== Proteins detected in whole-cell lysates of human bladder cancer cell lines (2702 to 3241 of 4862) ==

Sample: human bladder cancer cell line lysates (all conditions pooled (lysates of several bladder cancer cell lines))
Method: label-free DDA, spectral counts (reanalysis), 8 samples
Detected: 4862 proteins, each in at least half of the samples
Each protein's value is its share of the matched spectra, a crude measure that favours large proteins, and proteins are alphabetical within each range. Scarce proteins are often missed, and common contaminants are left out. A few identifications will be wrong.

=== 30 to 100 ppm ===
AACS
AAR2
ABCB8
ABI2
ACADS
ACP2
ACSS2
ADD1
AFAP1
AFG2A
AGL
AHCTF1
AKAP8L
AKT1
ALG11
AMFR
ANAPC2
ANAPC5
APOBEC3B
APOO
APP
APRT
ARAP1
ARFGAP2
ARFGAP3
ARFIP1
ARHGAP5
ARHGEF7
ARIH2
ARL6IP1
ARMC10
ARMC6
ASMTL
ATG5
ATG9A
ATL2
ATP13A3
ATP6AP2
ATP6V0A1
ATP6V1G1
ATP6V1H
ATPAF2
ATXN2
AXL
B3GAT3
BAZ1A
BCAP29
BCAT1
BPNT1
BRAT1
BRCC3
BRD2
BRD4
BTF3L4
BUD31
C8orf82
CA12
CARMIL1
CAV2
CBX8
CCDC22
CCDC25
CCDC6
CCDC86
CCDC93
CCNB1
CD47
CD81
CDC20
CDC27
CDIPT
CDK5
CDK7
CDS2
CEP55
CEP97
CGGBP1
CHAF1B
CHCHD6
CHMP5
CIT
CKAP2
CLDND1
CMC1
CMTR1
COA6
COG4
COG5
COG7
COPS8
COQ6
CORO7
COX16
COX5B
CRAT
CRIP2
CRNKL1
CRYZL1
CSRP2
CTBP1
CTNNAL1
CTSA
CTTNBP2NL
CUL5
CUX1
CYBC1
CZIB
DCK
DDX28
DDX49
DDX51
DEGS1
DENND4C
DHRS1
DHRS7B
DNAAF5
DNAJA3
DNAJB4
DNAJC19
DOCK4
DPF2
DPH2
DTD1
DTX3L
DUS3L
DUSP3
DVL2
ECD
ECT2
EFL1
EHHADH
EHMT2
EIF1AD
EIF4E2
EIF4G3
EIPR1
ELOC
EMC6
EPB41L1
EPHB2
EPN2
ERBB2
EXOSC4
EXOSC7
EXOSC8
EXOSC9
F11R
FAHD1
FAHD2A
FAM83D
FARS2
FAT1
FBXL18
FCHO2
FERMT1
FMNL2
FN1
FOCAD
FRYL
GADD45GIP1
GAK
GALNT1
GCC2
GDAP1
GGA2
GIT1
GLB1
GLMN
GLT8D1
GLUL
GNAQ
GOLM2
GPR107
GPR180
GPT2
GSK3B
GTPBP1
GTPBP6
H1-10
HAUS6
HAX1
HDDC2
HEATR3
HECTD1
HELZ2
HERC1
HEXA
HIRIP3
HMGN1
HMMR
HPF1
HS2ST1
HSD17B7
HSDL1
IAH1
ICMT
IGBP1
IGF2BP3
IMPDH1
JAK1
KANK2
KCNMA1
KCTD5
KDM2A
KGD4
KIAA1143
KIAA1671
KIDINS220
KIF15
KIF22
KIRREL1
KRR1
L3HYPDH
LARP4B
LEO1
LGALS3
LGMN
LIMS1
LLPH
LONP2
LRRC8D
LRRC8E
LSM14B
LSM4
LSR
LUC7L
LUC7L3
MACROH2A1
MAD2L1
MAN1A2
MAP1LC3B2
MAP3K20
MARK3
MDC1
MED20
MEPCE
METTL13
METTL3
MGAT5
MGST3
MICOS13
MICU2
MKLN1
MMP14
MOB1A
MORC2
MORF4L1
MPDZ
MPHOSPH10
MPZL1
MRPL12
MRPL21
MRPL30
MRPL48
MRPL50
MRPS12
MRPS18C
MRPS21
MSH3
MT-ND5
MTA1
MTIF2
MTIF3
MYO18A
MYO19
MYO5A
NAA35
NAGA
NCBP2
NCK1
NDC80
NDUFA11
NDUFA7
NDUFAF6
NDUFS5
NDUFS7
NEDD8
NEK9
NELFA
NIT1
NOL11
NOP16
NOP53
NPM3
NQO2
NSA2
NSD2
NT5DC3
NTMT1
NUDT1
NUFIP2
OCRL
ODR4
OGFOD1
ORC2
OSBPL9
OSGEP
OSGEPL1
OSTF1
OTUD6B
P3H2
P3H3
PACSIN3
PAF1
PAIP1
PALS1
PANK4
PARP4
PCBD2
PCM1
PDF
PDXK
PELO
PGLS
PGRMC1
PHF5A
PIK3C2A
PISD
PKN1
PKP3
PLCD3
PLD3
PLPBP
PMM2
PODXL
POFUT2
POGZ
POLE
POLE3
POLR2E
POLR3C
POLR3E
POP4
PPFIA1
PPIC
PPIL4
PPIP5K2
PPP1R11
PPP1R7
PPP1R9B
PPP3CA
PPP4R2
PPP6R1
PRAF2
PRKACB
PRORP
PSAP
PSME3IP1
PSMF1
PSMG1
PSPH
PTPN9
PTPRK
PTPRS
PUM2
PURA
PWP1
PWP2
PYM1
RAB11FIP1
RAB12
RAB43
RAB5A
RABGGTA
RAD1
RAD21
RAF1
RB1CC1
RBBP6
RBBP9
RBFOX1
RBM12B
RBM15
RBX1
RDH14
REPS1
RFT1
RIOX2
RNASEH2A
RNASEH2B
RNF114
RNF214
RNMT
RPIA
RPP40
RPRD2
RPS6KA1
RPTOR
RPUSD4
RRP15
RTCA
RTF1
RTN4IP1
SAMD9
SAMHD1
SCAF4
SCLY
SCYL1
SDHD
SENP3
SERINC3
SERPINB1
SERPINB5
SF3B4
SFN
SGPP1
SH3BGRL3
SHC1
SHTN1
SIPA1L1
SLC25A32
SLC44A1
SLC9A1
SLFN11
SMARCB1
SMARCD1
SMYD5
SNF8
SNRPF
SNX4
SORL1
SPAG5
SPRYD7
SRA1
SRP19
SRSF5
STAG1
STAM2
STEAP3
STK10
STK24
STUB1
STX7
STX8
SUOX
SURF1
SURF6
TAB1
TACC1
TAF2
TAPBP
TAX1BP3
TBC1D15
TBC1D9B
TCF12
TCF25
TERF2
TFIP11
TGFB1
THBS1
THOC1
THOC5
TIMELESS
TIMM21
TLN2
TMBIM1
TMBIM6
TMEM106B
TMEM115
TMEM165
TMEM167A
TMEM201
TMEM223
TMEM245
TMEM256
TMEM70
TMSB4X
TMX4
TOM1L1
TOP2A
TOR1B
TPMT
TPP1
TPRG1L
TPRKB
TRMT2A
TRUB1
TSPAN14
TTC4
TTF2
TTK
TTN
TUBB4A
TXLNG
TXNDC9
UACA
UBA5
UBAP2
UBE2E2
UBE2G1
UBE2S
UBE2T
UBE3A
UBFD1
UBQLN2
UBR7
UFC1
UFD1
UQCC2
USP13
USP3
USP33
UTP11
UXS1
VCPIP1
VMA21
VPS18
VPS25
VPS33A
VPS33B
VPS4A
VPS51
VRK2
WASF2
WASHC2A
WASHC4
WASL
WBP2
WDR3
WDR55
WDR6
WDR75
WIZ
WLS
WRAP53
XPO4
XRN1
XXYLT1
YIF1A
YIPF3
YTHDF2
ZC3H18
ZC3H4
ZC3HAV1L
ZCCHC8
ZFP91
ZNF512
ZNF592
ZNF598
ZNF787